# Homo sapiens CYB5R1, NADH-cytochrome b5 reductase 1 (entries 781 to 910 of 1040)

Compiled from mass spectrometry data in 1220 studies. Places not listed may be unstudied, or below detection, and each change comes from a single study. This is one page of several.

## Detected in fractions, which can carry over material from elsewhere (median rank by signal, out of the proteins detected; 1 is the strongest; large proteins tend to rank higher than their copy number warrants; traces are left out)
• foreskin fibroblasts, cytoplasm  #1700 of 5900 (1 study)

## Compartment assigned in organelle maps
• mitochondrion (UniProt gives membrane)  NCI-H1568 cells, NCI-H1975 cells, NCI-H2009 cells, NCI-H727 cells, Flp-In 293 cells, MRC-5 cells, fibroblasts, U2OS cells, HEK293 cells, SGBS adipocytes, iNeurons, iPSC-CMs, A549 cells

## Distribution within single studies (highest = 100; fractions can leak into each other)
• central nervous system cancer cell lines 100, biliary tract cancer cell lines 88, autonomic ganglia cancer cell lines 82, breast cancer cell lines 81, down to haematopoietic and lymphoid cancer cell lines 39
• SK-BR-3 cells 100, HCC70 cells 77, HCC1937 cells 59, HCC1954 cells 55, down to HCC1187 cells 39
• HCC1419 cells 100, BT-20 cells 94, T47D cells 63, MDA-MB-157 cells 59, down to CAL-51 cells 38
• SUM185PE cells 100, MDA-MB-453 cells 87, HCC1937 cells 76, HCC2157 cells 70, down to BT-549 cells 50
• hepatocytes 100, hepatic stellate cells 38, Kupffer cells 36, liver sinusoidal endothelial cells 8
• RKO cells 100, HT-29 cells 26, induced pluripotent stem cells 25
• foreskin fibroblasts 100, embryoid bodies 46, embryonic stem cells 31
• foreskin fibroblasts 100, embryoid bodies 74, embryonic stem cells 42
• SET-2 cells 100, OCI-AML3 cells 97, MM1 cells 91, OCI-AML2 cells 78, down to KG-1a cells 6
• SK-MEL-3 cells 100, SH-4 cells 63, G-361 cells 62, SK-MEL-1 cells 39, down to A375 cells 24
• COG-LL-394h cells 100, COG-LL-355h cells 94, Kasumi-10 cells 81, COG-LL-402h cells 70, down to HPB-ALL cells 25
• TT cells 100, COR-L24 cells 37, KYSE-270 cells 31, SU.86.86 cells 30
• foreskin fibroblasts 100, 2102Ep cells 17
• lung alveoli 100, mature scar 64, fibroblastic foci 42
• SK-BR-3 cells membranes 100, Caco-2 cells membranes 28, PNT2 cells membranes 25
• iPSC-derived endothelial cells 100, HUVEC 37, induced pluripotent stem cells 12
• fractions of trophectoderm stem cells: nanovesicles 100, whole 21
• CAL-33 cells 100, SK-N-AS cells 53, HEK293T cells 42, Jurkat cells 28
• adipocytes 100, white adipose tissue 49, stromal vascular fraction 40
• HEK293T cells 100, RPE1 cells 92, U2OS cells 86, HCT116 cells 39
• PLC/PRF/5 cells 100, Hep3B cells 62, PH5CH hepatocytes 49, SNU-387 cells 46, down to HLE cells 26
• MCF7 cells 100, SK-MEL-147 cells 85, K562 cells 67, LPS141 cells 62, down to BLM cells 36
• AsPC-1 cells 100, PANC-1 cells 90, Panc 10.05 cells 59, MIA PaCa-2 cells 58, down to HPAC cells 26
• PLC/PRF/5 cells 100, Hep3B cells 62, PH5CH cells 49, PH5CH-LTm cells 48, down to HLE cells 26
• GIN31 cells 100, GIN8 cells 71, astrocytes 71, GIN28 cells 33
• GIN31 cells membranes 100, GIN8 cells membranes 78, astrocytes membranes 68, GIN28 cells membranes 31
• KURAMOCHI cells 100, JHOC-5 cells 66, CaOV3 cells 47, IGROV1 cells 45, down to A2780 cells 20
• gastric tumor tissue 100, gastric tumor stroma 26, gastric tumor tissue immune cells 20
• MCF10A cells 100, MDA-MB-231 cells 26, BT-549 cells 16
• fractions of HEK293T cells: REEP5-positive ER membrane vesicles 100, microsomes 22, whole 21
• fractions of HEK293T cells: SEC61b-positive ER membrane vesicles 100, whole 38, microsomes 26
• fractions of MDA-MB-231 cells: blebbisomes 100, large extracellular vesicles 51, motile vesicles 39, small extracellular vesicles 7

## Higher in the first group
• human 1BR3-hTERT immortalized fibroblasts | 6 Gy irradiation (48 h) vs untreated, in PBRM1 knockout cells | 1.5× (n=2)
• migrasomes purified from human 786-O renal carcinoma cells | ITM2B knockdown vs control | 1.9× (n=3)
• human A549 lung adenocarcinoma cells pre-treated with interferon alpha | RTCB knockout vs non-targeting control, both pre-treated with interferon alpha | 1.8× (n=4)
• human A549 lung adenocarcinoma cells | bleomycin (60 ug/mL, 72 h) vs DMSO control | 1.6× (n=5)
• human ASC/TERT1 adipose-derived mesenchymal stem cells carrying an empty vector | osteogenic induction for 14 days vs growth medium (day 0), mock control cells | 3.8× (n=3)
• human ASC/TERT1 adipose-derived mesenchymal stem cells carrying a control shRNA vector | osteogenic induction for 14 days vs growth medium (day 0), control shRNA cells | 2.7× (n=3)
• human bone marrow-derived mesenchymal stromal cells expanded in culture | adipogenic differentiation (14 days) vs undifferentiated | 3.7× (n=5)
• surgically resected breast tissue from patients with triple-negative breast cancer | triple-negative breast tumor vs matched adjacent non-tumor tissue | 1.7× (n=9)
• human cerebral organoids derived from stem cells | day 70 vs day 0 of differentiation | 1.4× (n=4)
• human cerebral organoids derived from stem cells | day 120 vs day 0 of differentiation | 1.4× (n=4)
• 10-week cortical organoids differentiated from human induced pluripotent stem cells vs human induced pluripotent stem cells (UCLiOO017-A-1 line) | cortical organoids (IDMA medium) vs undifferentiated iPSCs | 5.9× (n=3)
• 10-week cortical organoids differentiated from human induced pluripotent stem cells vs human induced pluripotent stem cells (UCLiOO017-A-1 line) | cortical organoids (BrainPhys medium) vs undifferentiated iPSCs | 13× (n=3)
• cultured human cells | covalent PIN1 inhibitor CL41 vs DMSO | 1.8× (n=2)
• cultured human cells | covalent PIN1 inhibitor CL71 vs DMSO | 1.4× (n=2)
• cultured human cells | FBL knockdown vs scrambled control, 96 h | 1.3× (n=3)
• normal human dermal fibroblasts cultured in vitro | conversion into adipocyte-like cells vs non-converted fibroblasts | 1.9× (n=6)
• human neural stem cells differentiated in culture for 14 days vs human neural stem cells in culture | 14 days of differentiation (PBS) vs undifferentiated | 1.6× (n=3)
• human neocortex-derived neuroepithelial stem cell cultures | 30 days of differentiation vs undifferentiated stem cells | 3.6× (n=3)
• human neocortex-derived neuroepithelial stem cell cultures | 60 days of differentiation vs undifferentiated stem cells | 9.2× (n=3)
• human neocortex-derived neuroepithelial stem cell cultures | 90 days of differentiation vs undifferentiated stem cells | 9.7× (n=3)
• human neocortex-derived neuroepithelial stem cell cultures | 120 days of differentiation vs undifferentiated stem cells | 3.8× (n=2)
• adipocytes differentiated in culture from stromal vascular fraction cells of human subcutaneous adipose tissue | rosiglitazone vs solvent control | 1.7× (n=7)
• embryoid bodies differentiated from human H9 embryonic stem cells vs human H9 embryonic stem cells | embryoid body differentiation vs undifferentiated stem cells | 1.5× (n=3)
• embryoid bodies differentiated from human HS980 embryonic stem cells vs human HS980 embryonic stem cells | embryoid body differentiation vs undifferentiated stem cells | 1.7× (n=3)
• human EW-1 Ewing sarcoma cells with doxycycline-inducible EWSR1-FLI1 shRNA | doxycycline-induced EWSR1-FLI1 knockdown vs untreated | 1.6× (n=3)
• patient-derived GNS166 glioma stem cells | 5 µM DDI199 (48 h) vs untreated | 1.9× (n=3)
• human GSC456 glioblastoma stem cells | YRDC knockdown vs control knockdown, both in high threonine medium | 2× (n=4)
• human HCC827 lung adenocarcinoma cells | gefitinib-resistant HCC827/GR vs parental HCC827 | 2.3× (n=3)
• human HCT116 cells with auxin-inducible degron-tagged UPF1 | auxin-induced UPF1 depletion (18 h) vs DMSO | 1.6× (n=5)
• human HCT116 cells with auxin-inducible degron-tagged UPF1 | auxin-induced UPF1 depletion (24 h) vs DMSO | 1.6× (n=4)
• human HEK293 cells | MRPS27 knockout vs wild type | 1.7× (n=4)
• human HEK293 cells | ATP5F1B knockout vs wild type | 1.6× (n=3)
• human embryonic stem cell-derived skeletal muscle myotubes (GENEA016 line) differentiated in culture | testosterone, follistatin and myokine cocktail combined vs untreated | 1.5× (n=3)
• human embryonic stem cell-derived skeletal muscle myotubes (GENEA016 line) differentiated in culture | follistatin vs untreated | 1.7× (n=3)
• human HL-60 acute myeloid leukemia cells | venetoclax-azacitidine resistant subline vs parental | 4.1× (n=4)
• human HL-60 clone 15 cells | sodium butyrate (0.5 mM, 5 days) vs undifferentiated | 3.2× (n=4)
• human HL-60 clone 15 cells | sodium butyrate plus IL-5 (5 days) vs undifferentiated | 4× (n=4)
• human HT-1080 fibrosarcoma cells | miR-940 overexpression vs control pre-miR transfection | 1.7× (n=4)
• human HT-1080 fibrosarcoma cells | RSL3 vs vehicle (DMSO) | 1.6× (n=3)
• human HT29 colorectal cancer cells | PHD2 and GSTP1 double knockout vs control | 2.2× (n=3)
• human hTERT RPE-1 retinal pigment epithelial cells | ionizing radiation-induced senescence vs proliferating cells | 2.9× (n=4)
• human imBMEP-A immortalized bone marrow erythroid progenitor cells | day 7 vs day 0 of differentiation | 2.2× (n=8)
• proliferative early-passage human IMR90 lung fibroblasts | Inflachromene (5 days) vs untreated | 2.5× (n=3)
• induced hepatocytes differentiated from human iPSCs in culture vs human induced pluripotent stem cells | induced hepatocytes vs iPSCs, both control | 7.4× (n=5)
• human hiPSC-derived Ngn2-induced neurons vs human hiPSCs | Ngn2-induced neurons (18 days) vs hiPSCs | 12× (n=2)
• H9 human embryonic stem cells differentiating into induced neurons by NGN2 induction | day 1 vs day 0 of neuronal differentiation | 1.5× (n=2)
• H9 human embryonic stem cells differentiating into induced neurons by NGN2 induction | day 2 vs day 0 of neuronal differentiation | 2× (n=2)
• H9 human embryonic stem cells differentiating into induced neurons by NGN2 induction | day 4 vs day 0 of neuronal differentiation | 2.6× (n=2)
• H9 human embryonic stem cells differentiating into induced neurons by NGN2 induction | day 6 vs day 0 of neuronal differentiation | 3× (n=2); this study has 3 more such comparisons
• human iPSC-derived NGN2-induced glial-free excitatory neurons (igNeurons) differentiated from iPSCs | 9 days of differentiation vs undifferentiated iPSCs | 6.1× (n=3)
• human iPSC-derived NGN2-induced glial-free excitatory neurons (igNeurons) differentiated from iPSCs | day 40 neurons vs undifferentiated iPSCs | 12× (n=3)
• human iPSC-derived cells carrying doxycycline-inducible NGN2, cultured feeder-free | day 7 of neuronal induction vs undifferentiated iPSCs | 6.5× (n=3)
• human iPSC-derived cells carrying doxycycline-inducible NGN2, cultured feeder-free | day 14 of neuronal induction vs undifferentiated iPSCs | 7.9× (n=3)
• human iPSC-derived cardiomyocytes | day 60 vs day 5 of maturation, wild type | 19× (n=3)
• human iPSC-derived cardiomyocytes | day 60 vs day 5 of maturation, cTnC D65A mutant | 4.9× (n=3)
• human iPSC-derived endothelial cells vs human induced pluripotent stem cells | iPSC-derived endothelial cells (day 21) vs undifferentiated iPSCs | 8.4× (n=3)
• human induced pluripotent stem cells differentiated into keratinocytes in culture | day 17 of differentiation vs day 0 | 7.6× (n=5)
• human KOLF2.1J iPSCs differentiated into neurons in culture | day 3 of neuronal differentiation vs undifferentiated iPSCs | 2.3× (n=5)
• human KOLF2.1J iPSCs differentiated into neurons in culture | day 7 of neuronal differentiation vs undifferentiated iPSCs | 8.5× (n=5)
• human KOLF2.1J iPSCs differentiated into neurons in culture | day 10 of neuronal differentiation vs undifferentiated iPSCs | 8.3× (n=5)
• human KOLF2.1J iPSCs differentiated into neurons in culture | day 14 of neuronal differentiation vs undifferentiated iPSCs | 9.1× (n=5); this study has 2 more such comparisons
• human NGN3-inducible iPSC-derived neurons (NGN3m line) differentiated in culture | day 3 vs day 0 of doxycycline-induced NGN3 differentiation | 2.5× (n=3)
• human NGN3-inducible iPSC-derived neurons (NGN3m line) differentiated in culture | day 5 vs day 0 of doxycycline-induced NGN3 differentiation | 30× (n=3)
• human NGN3-inducible iPSC-derived neurons (NGN3m line) differentiated in culture | day 5 vs day 3 of doxycycline-induced NGN3 differentiation | 12× (n=3)
• human Ff-I01 iPSCs differentiated into hepatocyte-like cells in 2D culture | day 4 of differentiation vs day 0 iPSCs | 1.6× (n=2)
• human Ff-I01 iPSCs differentiated into hepatocyte-like cells in 2D culture | day 7 of differentiation vs day 0 iPSCs | 2× (n=3)
• human Ff-I01 iPSCs differentiated into hepatocyte-like cells in 2D culture | day 9 of differentiation vs day 0 iPSCs | 2.3× (n=3)
• human Ff-I01 iPSCs differentiated into hepatocyte-like cells in 2D culture | day 11 of differentiation vs day 0 iPSCs | 2.4× (n=3); this study has 3 more such comparisons
• human K562 cells with SNORD91A gene inactivated | PMA vs untreated, in SNORD91A-inactivated cells | 1.6× (n=4)
• immortalized human KM155C25 skeletal muscle satellite cells | differentiation day 1 (24 h) vs proliferating myoblasts (day -1) | 1.6× (n=3)
• immortalized human KM155C25 skeletal muscle satellite cells | differentiation day 2 (48 h) vs proliferating myoblasts (day -1) | 2× (n=3)
• immortalized human KM155C25 skeletal muscle satellite cells | differentiation day 3 (72 h) vs proliferating myoblasts (day -1) | 2.4× (n=3)
• immortalized human KM155C25 skeletal muscle satellite cells | differentiation day 4 (96 h) vs proliferating myoblasts (day -1) | 2.7× (n=3)
• human LNCaP cells grown in charcoal-stripped serum medium | 10 nM R1881 vs ethanol vehicle | 1.5× (n=3)
• human LNCaP cells | compound T (48 h) vs DMSO | 1.6× (n=3)
• airway cells laser-microdissected from human lung tissue sections | fibrotic honeycomb airways vs non-fibrotic control airways | 1.7× (n=6)
• monocyte-derived myeloid cells from healthy human blood donors vs monocytes from healthy human blood donors | M1 macrophages vs monocytes | 2.6× (n=3)
• monocyte-derived myeloid cells from healthy human blood donors vs monocytes from healthy human blood donors | M2 macrophages vs monocytes | 2.6× (n=3)
• human MCF7 breast cancer cells | STARD7 shRNA knockdown vs control shRNA | 1.5× (n=3)
• human MCF7 breast cancer cells | tamoxifen-resistant (TAMR) vs parental, both serum-starved and unstimulated | 2× (n=3)
• human MCF7 breast cancer cells | tamoxifen-resistant (TAMR) cells with 4-hydroxytamoxifen vs parental cells in normal medium | 2× (n=3)
• human MDA-MB-231 breast cancer cells | palbociclib (7 days) vs DMSO, in serum-containing medium | 2.3× (n=2)
• human MDA-MB-231 breast cancer cells | palbociclib (7 days) vs DMSO, serum-free medium for the last 24 h | 2.5× (n=3)
• human MHH-ES-1 Ewing sarcoma cells with doxycycline-inducible EWSR1-FLI1 shRNA | doxycycline-induced EWSR1-FLI1 knockdown vs untreated | 1.5× (n=3)
• human MO3.13 oligodendroglial cell line | PMA (96 h) vs untreated | 6.3× (n=3)
• human MO3.13 oligodendroglial cell line | PMA vs untreated | 6.5× (n=3)
• human MOLM-14 acute myeloid leukemia cells | 100 nM crenolanib vs DMSO control | 1.3× (n=3)
• human MOLM-14 acute myeloid leukemia cells | crenolanib plus HPI-1 combination vs DMSO control | 1.4× (n=3)
• immortalized human skeletal muscle cells (7304.1 line) in differentiation medium | USP18 knockdown vs control siRNA, both in differentiation medium | 1.7× (n=3)
• immortalized human skeletal muscle cells (7304.1 line) in differentiation medium vs immortalized human skeletal muscle cells (7304.1 line) in proliferation medium | differentiation medium vs proliferation medium | 1.9× (n=3)
• primary human myotubes differentiated in culture from skeletal muscle myoblasts in serum-free medium | day 10 vs day 1 of differentiation, without IGF1 | 2× (n=4)
• primary human myotubes differentiated in culture from skeletal muscle myoblasts in serum-free medium | day 10 vs day 1 of differentiation, with IGF1 | 3.3× (n=4)
• human NB1 neuroblastoma cells | ALKAL2 with lorlatinib vs ALKAL2 alone, 24 h | 1.3× (n=2)
• human OE33 oesophageal adenocarcinoma cells | radioresistant OE33R vs parental radiosensitive OE33P | 1.7× (n=4)
• human OMM2.5 uveal melanoma cells expressing Cas9 with a doxycycline-inducible CDS2 sgRNA | doxycycline-induced CDS2 knockout vs DMSO vehicle | 1.4× (n=3)
• human PANC-1 pancreatic carcinoma cells | vvDD-IL2 vaccinia virus infection vs mock | 1.4× (n=4)